Effect of the cPLA2α inhibitor pyrrophenone on eicosanoid release by wild-type mouse dermal fibroblasts

Wild-type mouse primary dermal fibroblasts were scratch-wounded in serum-free medium, with or without 50 nM pyrrophenone, and their medium was compared with that of untreated cells. Pyrrophenone is a potent, selective inhibitor of cytosolic phospholipase A2α (cPLA2α), the enzyme that releases arachidonic acid for eicosanoid synthesis.

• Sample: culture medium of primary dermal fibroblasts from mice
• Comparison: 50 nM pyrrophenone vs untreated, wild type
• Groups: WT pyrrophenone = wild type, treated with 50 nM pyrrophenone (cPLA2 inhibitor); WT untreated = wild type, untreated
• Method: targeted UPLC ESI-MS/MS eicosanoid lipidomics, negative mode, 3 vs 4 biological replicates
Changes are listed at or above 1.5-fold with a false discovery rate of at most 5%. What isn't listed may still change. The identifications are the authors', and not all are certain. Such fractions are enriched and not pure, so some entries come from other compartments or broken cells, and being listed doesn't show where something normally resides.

Of 14 compounds tested, 2 were higher and 5 lower in “WT pyrrophenone” than in “WT untreated”.

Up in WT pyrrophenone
12-HETE: 3.8-fold; 5-HETE: 2.2-fold.

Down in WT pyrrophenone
6-Keto-prostaglandin F1alpha: 140-fold; PGE2: 12-fold; Prostaglandin F2alpha: 6.9-fold; PGE1: 6.3-fold; Prostaglandin A2: 1.7-fold.

The cyclooxygenase products fall sharply with the inhibitor, most strongly 6-keto-PGF1α, followed by PGE2, PGF2α and PGE1. This fits a block in arachidonic acid supply. 12-HETE and 5-HETE rise (3.8-fold and 2.2-fold), but both start from low levels in these cells.